**PE 18:1_20:5**

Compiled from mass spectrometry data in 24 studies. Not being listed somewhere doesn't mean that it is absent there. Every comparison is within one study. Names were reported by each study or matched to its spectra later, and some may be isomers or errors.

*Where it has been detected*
* MDA-MB-231 cells (Homo sapiens) | 2 studies
* Hep3B cells (Homo sapiens) | 2 studies
* liver (Mus musculus) | 2 studies
* Abram cells (Canis lupus familiaris) | 1 study
* Angus cells (Canis lupus familiaris) | 1 study
* Bliley cells (Canis lupus familiaris) | 1 study
* CML10C2 cells (Canis lupus familiaris) | 1 study
* CML6M cells (Canis lupus familiaris) | 1 study
* CMT12 cells (Canis lupus familiaris) | 1 study
* CMT27 cells (Canis lupus familiaris) | 1 study
* CTAC cells (Canis lupus familiaris) | 1 study
* Cindy-HSA cells (Canis lupus familiaris) | 1 study
* D17 cells (Canis lupus familiaris) | 1 study
* DH82 cells (Canis lupus familiaris) | 1 study
* Den-HSA cells (Canis lupus familiaris) | 1 study
* HMPOS cells (Canis lupus familiaris) | 1 study
* Kinsey cells (Canis lupus familiaris) | 1 study
* McKinley cells (Canis lupus familiaris) | 1 study
* Moresco cells (Canis lupus familiaris) | 1 study
* Nike cells (Canis lupus familiaris) | 1 study
* OS24 cells (Canis lupus familiaris) | 1 study
* OSA8 cells (Canis lupus familiaris) | 1 study
* PARKS cells (Canis lupus familiaris) | 1 study
* SB cells (Canis lupus familiaris) | 1 study
* STSA-1 cells (Canis lupus familiaris) | 1 study
* Tyler1 cells (Canis lupus familiaris) | 1 study
* Tyler2 cells (Canis lupus familiaris) | 1 study
* skeletal muscle (Danio rerio) | 1 study
* HEK293 cells (Homo sapiens) | 1 study
* tongue (Homo sapiens) | 1 study
* dedifferentiated liposarcoma cells (Homo sapiens) | 1 study
* subcutaneous adipose tissue (Homo sapiens) | 1 study
* visceral adipose tissue (Homo sapiens) | 1 study
* HCT116 spheroids (Homo sapiens) | 1 study
* HT-29 spheroids (Homo sapiens) | 1 study
* U2OS cells (Homo sapiens) | 1 study
* MCF-7 cells (Homo sapiens) | 1 study
* T-47D cells (Homo sapiens) | 1 study
* A549 cells (Homo sapiens) | 1 study
* MIA PaCa-2 cells (Homo sapiens) | 1 study
* MCF10A cells (Homo sapiens) | 1 study
* adrenal gland (Mus musculus) | 1 study
* brown adipose tissue (Mus musculus) | 1 study
* eye (Mus musculus) | 1 study
* kidney (Mus musculus) | 1 study
* small intestine (Mus musculus) | 1 study
* white adipose tissue (Mus musculus) | 1 study
* bone marrow-derived macrophages (Mus musculus) | 1 study
* embryonic fibroblasts (Mus musculus) | 1 study
* KPC cells (Mus musculus) | 1 study
* mPDAC1 cells (Mus musculus) | 1 study
* pancreatic cancer cells (Mus musculus) | 1 study
* spleen (Myotis lucifugus) | 1 study
* spleen (Myotis lucifugus with Pseudogymnoascus destructans) | 1 study
* white adipose tissue (Myotis lucifugus) | 1 study
* optic chiasm (Xenopus laevis) | 1 study
* optic tectum (Xenopus laevis) | 1 study

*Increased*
* Fads2 knockout vs wild type — adrenal gland of 8-10 week old male C57BL/6J mice — 3.5x (n=3)
* TLR2 ligand (24 h) vs untreated — bone marrow-derived macrophages differentiated in culture from C57BL/6J mice — 1.8x (n=4)
* TLR7 ligand (24 h) vs untreated — bone marrow-derived macrophages differentiated in culture from C57BL/6J mice — 2.1x (n=4)
* TLR9 ligand (24 h) vs untreated — bone marrow-derived macrophages differentiated in culture from C57BL/6J mice — 2.2x (n=4)
* TLR2 ligand (48 h) vs untreated — bone marrow-derived macrophages differentiated in culture from C57BL/6J mice — 2.8x (n=4); this study has 2 more such comparisons
* Fads2 knockout vs wild type — brown adipose tissue of 8-10 week old male C57BL/6J mice — 1.8x (n=3)
* Fads2 knockout vs wild type — eye of 8-10 week old male C57BL/6J mice — 2.5x (n=3)
* outer layer of 3D spheroid vs 2D monolayer — human HCT 116 colon carcinoma cells — 1.6x (n=4)
* Fads2 knockout vs wild type — kidney of 8-10 week old male C57BL/6J mice — 2.7x (n=3)
* Fads2 knockout vs wild type — liver of 8-10 week old male C57BL/6J mice — 2x (n=3)
* omega-6/omega-3 ratio 1:2 vs 1:1 supplementation, in wild-type cells — human MCF-10A mammary epithelial cells — 1.5x (n=5)
* alpha-eleostearic acid (50 uM, 24 h) vs vehicle, in TIFM — mouse pancreatic ductal adenocarcinoma mPDAC1 cells cultured in tumor interstitial fluid medium (TIFM) — 6.6x (n=3)
* alpha-eleostearic acid (50 uM, 24 h) vs vehicle, in TIFM plus arginine — mouse pancreatic ductal adenocarcinoma mPDAC1 cells cultured in TIFM supplemented with arginine (1.149 mM) — 3.6x (n=3)
* tung oil-BSA vs fatty acid-free BSA, cells in TIFM — mouse mPDAC1 pancreatic cancer cells cultured in TIFM (tumor interstitial fluid medium) — 2.5x (n=3)
* lipid-depleted vs lipid-replete serum, in RPMI — KrasG12D; Trp53-null mouse pancreatic ductal adenocarcinoma cells (mPDAC1) cultured in RPMI-1640 — 2.2x (n=3)
* lipid-depleted vs lipid-replete serum, in TIFM — KrasG12D; Trp53-null mouse pancreatic ductal adenocarcinoma cells (mPDAC1) cultured in TIFM — 2.6x (n=3)
* giredestrant (1 nM, 7 days) vs DMSO — human T-47D breast cancer cells — 1.6x (n=4)
* palbociclib (200 nM, 7 days) vs DMSO — human T-47D breast cancer cells — 2.2x (n=4)
* giredestrant plus palbociclib (7 days) vs DMSO — human T-47D breast cancer cells — 3.1x (n=4)

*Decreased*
* TLR3 ligand (24 h) vs untreated — bone marrow-derived macrophages differentiated in culture from C57BL/6J mice — 1.9x (n=4)
* omega-6/omega-3 ratio 10:1 vs 1:1 supplementation, in wild-type cells — human MCF-10A mammary epithelial cells — 4.1x (n=5)
* omega-6/omega-3 ratio 10:1 vs 1:1 supplementation, in PIK3CA H1047R/+ cells — human MCF-10A mammary epithelial cells — 4.2x (n=5)
* 10 µM complex 1 (2 h) vs DMSO — human MDA-MB-231 breast cancer cells — 1.6x (n=3)
* 3 µM complex 2 (2 h) vs DMSO — human MDA-MB-231 breast cancer cells — 1.5x (n=3)
* dimerizer (8 h) vs untreated — human U2OS osteosarcoma cells expressing Dmr-PERK — 1.7x (n=3)
* dimerizer (24 h) vs untreated — human U2OS osteosarcoma cells expressing Dmr-PERK — 2.4x (n=3)

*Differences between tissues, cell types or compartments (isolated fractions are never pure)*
* visceral vs subcutaneous adipose tissue, obese — Homo sapiens — 2.2x higher (n=6)